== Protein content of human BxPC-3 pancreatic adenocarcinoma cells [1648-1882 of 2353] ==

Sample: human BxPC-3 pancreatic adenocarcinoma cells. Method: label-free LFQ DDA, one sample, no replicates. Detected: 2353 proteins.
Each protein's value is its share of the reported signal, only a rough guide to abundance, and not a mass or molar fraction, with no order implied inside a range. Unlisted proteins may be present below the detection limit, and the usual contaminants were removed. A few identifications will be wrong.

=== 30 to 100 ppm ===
ABCF3 – ATP-binding cassette sub-family F member 3
ABI1 – Abl interactor 1
ADISSP – Adipose-secreted signaling protein
ADNP – Activity-dependent neuroprotector homeobox protein
ADPGK – ADP-dependent glucokinase
AGL – Glycogen debranching enzyme
AGO2 – Protein argonaute-2
AGRN – Agrin
AKR1C2 – Aldo-keto reductase family 1 member C2
AP2S1 – AP-2 complex subunit sigma
ARHGEF16 – Rho guanine nucleotide exchange factor 16
ARL6IP5 – PRA1 family protein 3
ARPIN – Arpin
ATP5MG – ATP synthase F(0) complex subunit g, mitochondrial
ATP6V1G1 – V-type proton ATPase subunit G 1
BCAR1 – Breast cancer anti-estrogen resistance protein 1
BPNT1 – 3'(2'),5'-bisphosphate nucleotidase 1
CCDC124 – Coiled-coil domain-containing protein 124
CHERP – Calcium homeostasis endoplasmic reticulum protein
CLIP1 – CAP-Gly domain-containing linker protein 1
CSNK1A1 – Casein kinase I isoform alpha
CST3 – Cystatin-C
CUL1 – Cullin-1
CUL2 – Cullin-2
CUL4A – Cullin-4A
CUTA – Protein CutA
CYB5R1 – NADH-cytochrome b5 reductase 1
CZIB – CXXC motif containing zinc binding protein
DBR1 – Lariat debranching enzyme
DCTPP1 – dCTP pyrophosphatase 1
DHX36 – ATP-dependent DNA/RNA helicase DHX36
DKK1 – Dickkopf-related protein 1
DNAJA3 – DnaJ homolog subfamily A member 3, mitochondrial
DNMT1 – DNA (cytosine-5)-methyltransferase 1
DNPH1 – 5-hydroxymethyl-dUMP N-hydrolase
ECI2 – Enoyl-CoA delta isomerase 2
EFEMP1 – EGF-containing fibulin-like extracellular matrix protein 1
EMC1 – ER membrane protein complex subunit 1
ENOPH1 – Enolase-phosphatase E1
ERLIN1 – Erlin-1
FAM83H – Protein FAM83H
FKBP8 – Peptidyl-prolyl cis-trans isomerase FKBP8
FLOT1 – Flotillin-1
GALNT3 – Polypeptide N-acetylgalactosaminyltransferase 3
GCLC – Glutamate--cysteine ligase catalytic subunit
GOLGA2 – Golgin subfamily A member 2
GOLGB1 – Golgin subfamily B member 1
GPHN – Gephyrin
GRWD1 – Glutamate-rich WD repeat-containing protein 1
GTF2F2 – General transcription factor IIF subunit 2
GYG1 – Glycogenin-1
HEATR1 – HEAT repeat-containing protein 1
HEXIM1 – Protein HEXIM1
HIBADH – 3-hydroxyisobutyrate dehydrogenase, mitochondrial
HPDL – 4-hydroxyphenylpyruvate dioxygenase-like protein
HSPA14 – Heat shock 70 kDa protein 14
HTATIP2 – Protein HTATIP2
IMPA1 – Inositol monophosphatase 1
ITCH – E3 ubiquitin-protein ligase Itchy homolog
KPNA1 – Importin subunit alpha-5
KYAT3 – Kynurenine--oxoglutarate transaminase 3
LAMA3 – Laminin subunit alpha-3
LAMTOR1 – Ragulator complex protein LAMTOR1
LRBA – Lipopolysaccharide-responsive and beige-like anchor protein
LSM14A – Protein LSM14 homolog A
MACROD1 – ADP-ribose glycohydrolase MACROD1
MBNL1 – Muscleblind-like protein 1
MPST – 3-mercaptopyruvate sulfurtransferase
MRPS22 – Small ribosomal subunit protein mS22
NAA10 – N-alpha-acetyltransferase 10
NCLN – BOS complex subunit NCLN
NDUFS6 – NADH dehydrogenase [ubiquinone] iron-sulfur protein 6, mitochondrial
NECTIN1 – Nectin-1
NHLRC2 – NHL repeat-containing protein 2
NOL6 – Nucleolar protein 6
NOP16 – Nucleolar protein 16
NPTN – Neuroplastin
NTMT1 – N-terminal Xaa-Pro-Lys N-methyltransferase 1
NUP98 – Nuclear pore complex protein Nup98-Nup96
OCIAD1 – OCIA domain-containing protein 1
OXSR1 – Serine/threonine-protein kinase OSR1
PBK – Lymphokine-activated killer T-cell-originated protein kinase
PDCD11 – Protein RRP5 homolog
PDE12 – 2',5'-phosphodiesterase 12
PEA15 – Astrocytic phosphoprotein PEA-15
PLAU – Urokinase-type plasminogen activator
PLCG1 – 1-phosphatidylinositol 4,5-bisphosphate phosphodiesterase gamma-1
PLPBP – Pyridoxal phosphate homeostasis protein
PLRG1 – Pleiotropic regulator 1
POLR1G – DNA-directed RNA polymerase I subunit RPA34
POLR2E – DNA-directed RNA polymerases I, II, and III subunit RPABC1
PPM1F – Protein phosphatase 1F
PPP1R8 – Nuclear inhibitor of protein phosphatase 1
PPP4R1 – Serine/threonine-protein phosphatase 4 regulatory subunit 1
PPP5C – Serine/threonine-protein phosphatase 5
PRKRA – Interferon-inducible double-stranded RNA-dependent protein kinase activator A
PRPSAP1 – Phosphoribosyl pyrophosphate synthase-associated protein 1
PSMG1 – Proteasome assembly chaperone 1
PTGR1 – Prostaglandin reductase 1
PTPN11 – Tyrosine-protein phosphatase non-receptor type 11
PTPN12 – Tyrosine-protein phosphatase non-receptor type 12
PTPRK – Receptor-type tyrosine-protein phosphatase kappa
RAB18 – Ras-related protein Rab-18
RBM4 – RNA-binding protein 4
RFC4 – Replication factor C subunit 4
SART3 – Spliceosome associated factor 3, U4/U6 recycling protein
SCYL1 – N-terminal kinase-like protein
SEC23IP – SEC23-interacting protein
SEH1L – Nucleoporin SEH1
SHC1 – SHC-transforming protein 1
SKIC8 – Superkiller complex protein 8
SLC25A1 – Tricarboxylate transport protein, mitochondrial
SMAP – Small acidic protein
SOAT1 – Sterol O-acyltransferase 1
SP100 – Nuclear autoantigen Sp-100
SUCLA2 – Succinate--CoA ligase [ADP-forming] subunit beta, mitochondrial
TBC1D2 – TBC1 domain family member 2A
TBCB – Tubulin-folding cofactor B
THUMPD1 – THUMP domain-containing protein 1
TIPRL – TIP41-like protein
TMEM165 – Putative divalent cation/proton antiporter TMEM165
TOP2A – DNA topoisomerase 2-alpha
TSR1 – Pre-rRNA-processing protein TSR1 homolog
TXNRD1 – Thioredoxin reductase 1, cytoplasmic
UBE2H – Ubiquitin-conjugating enzyme E2 H
UBE2V2 – Ubiquitin-conjugating enzyme E2 variant 2
UBTF – Nucleolar transcription factor 1
UQCR10 – Cytochrome b-c1 complex subunit 9
USP10 – Ubiquitin carboxyl-terminal hydrolase 10
UTP14A – U3 small nucleolar RNA-associated protein 14 homolog A
VRK1 – Serine/threonine-protein kinase VRK1
WASF2 – Actin-binding protein WASF2
WDR18 – WD repeat-containing protein 18
WDR82 – WD repeat-containing protein 82
XPOT – Exportin-T
YES1 – Tyrosine-protein kinase Yes
YKT6 – Synaptobrevin homolog YKT6
ZC3H14 – Zinc finger CCCH domain-containing protein 14

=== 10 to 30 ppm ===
ABLIM1 – Actin-binding LIM protein 1
ADAM9 – Disintegrin and metalloproteinase domain-containing protein 9
AGFG1 – Arf-GAP domain and FG repeat-containing protein 1
AP3M1 – AP-3 complex subunit mu-1
ARFGAP2 – ADP-ribosylation factor GTPase-activating protein 2
ARFGEF1 – Brefeldin A-inhibited guanine nucleotide-exchange protein 1
ARHGEF1 – Rho guanine nucleotide exchange factor 1
ATG3 – Ubiquitin-like-conjugating enzyme ATG3
CARM1 – Histone-arginine methyltransferase CARM1
CASP3 – Caspase-3
CDA – Cytidine deaminase
CDK5 – Cyclin-dependent kinase 5
CEBPZ – CCAAT/enhancer-binding protein zeta
CLNS1A – Methylosome subunit pICln
COMMD8 – COMM domain-containing protein 8
COPG2 – Coatomer subunit gamma-2
CORO7 – Coronin-7
CSNK2A2 – Casein kinase II subunit alpha'
CTSC – Dipeptidyl peptidase 1
CWC15 – Spliceosome-associated protein CWC15 homolog
DAP3 – Small ribosomal subunit protein mS29
DDX24 – ATP-dependent RNA helicase DDX24
DDX47 – Probable ATP-dependent RNA helicase DDX47
DGKA – Diacylglycerol kinase alpha
DHFR – Dihydrofolate reductase
DLG1 – Disks large homolog 1
DNAJC13 – DnaJ homolog subfamily C member 13
EIF2B2 – Translation initiation factor eIF2B subunit beta
EIF2B5 – Translation initiation factor eIF2B subunit epsilon
EML3 – Echinoderm microtubule-associated protein-like 3
ENY2 – Transcription and mRNA export factor ENY2
EPHX1 – Epoxide hydrolase 1
GAR1 – H/ACA ribonucleoprotein complex subunit 1
GNS – N-acetylglucosamine-6-sulfatase
GPX1 – Glutathione peroxidase 1
HERC4 – Probable E3 ubiquitin-protein ligase HERC4
HTATSF1 – 17S U2 SnRNP complex component HTATSF1
IGF2R – Cation-independent mannose-6-phosphate receptor
IGFBP6 – Insulin-like growth factor-binding protein 6
ILKAP – Integrin-linked kinase-associated serine/threonine phosphatase 2C
IRGQ – Immunity-related GTPase family Q protein
ITGAV – Integrin alpha-V
KIF11 – Kinesin-like protein KIF11
LAMTOR5 – Ragulator complex protein LAMTOR5
LIG1 – DNA ligase 1
MAP4K4 – Mitogen-activated protein kinase kinase kinase kinase 4
MAPK13 – Mitogen-activated protein kinase 13
MAPK14 – Mitogen-activated protein kinase 14
MARK2 – Serine/threonine-protein kinase MARK2
MCCC1 – Methylcrotonoyl-CoA carboxylase subunit alpha, mitochondrial
MFAP1 – Microfibrillar-associated protein 1
MRPL15 – Large ribosomal subunit protein uL15m
MRPS18B – Small ribosomal subunit protein mS40
MRPS34 – Small ribosomal subunit protein mS34
MTHFD1L – Monofunctional C1-tetrahydrofolate synthase, mitochondrial
NDUFS2 – NADH dehydrogenase [ubiquinone] iron-sulfur protein 2, mitochondrial
NELFA – Negative elongation factor A
NIF3L1 – NIF3-like protein 1
NUDCD2 – NudC domain-containing protein 2
NXN – Nucleoredoxin
OGT – UDP-N-acetylglucosamine--peptide N-acetylglucosaminyltransferase 110 kDa subunit
P3H1 – Prolyl 3-hydroxylase 1
PKD1 – Polycystin-1
POLR2J2/POLR2J/POLR2J3 – DNA-directed RNA polymerase II subunit RPB11-b1
PPM1A – Protein phosphatase 1A
PPP4C – Serine/threonine-protein phosphatase 4 catalytic subunit
PPP6C – Serine/threonine-protein phosphatase 6 catalytic subunit
PRRC2A – Protein PRRC2A
PRXL2A – Peroxiredoxin-like 2A
PTCD3 – Small ribosomal subunit protein mS39
PTRH2 – Peptidyl-tRNA hydrolase 2, mitochondrial
RAD21 – Double-strand-break repair protein rad21 homolog
RBM26 – RNA-binding protein 26
RFC3 – Replication factor C subunit 3
RIC8A – Chaperone Ric-8A
RRS1 – Ribosome biogenesis regulatory protein homolog
SCAMP3 – Secretory carrier-associated membrane protein 3
SCRIB – Protein scribble homolog
SDC4 – Syndecan-4
SEC63 – Translocation protein SEC63 homolog
SNX5 – Sorting nexin-5
SPTBN2 – Spectrin beta chain, non-erythrocytic 2
STX12 – Syntaxin-12
TMX3 – Protein disulfide-isomerase TMX3
TPD52 – Tumor protein D52
TSFM – Elongation factor Ts, mitochondrial
TTC9C – Tetratricopeptide repeat protein 9C
TYMP – Thymidine phosphorylase
UAP1 – UDP-N-acetylhexosamine pyrophosphorylase
UBE3C – Ubiquitin-protein ligase E3C
UBLCP1 – Ubiquitin-like domain-containing CTD phosphatase 1
UBQLN2 – Ubiquilin-2
UBXN1 – UBX domain-containing protein 1
UBXN4 – UBX domain-containing protein 4
VAV2 – Guanine nucleotide exchange factor VAV2
WDHD1 – WD repeat and HMG-box DNA-binding protein 1
WDR3 – WD repeat-containing protein 3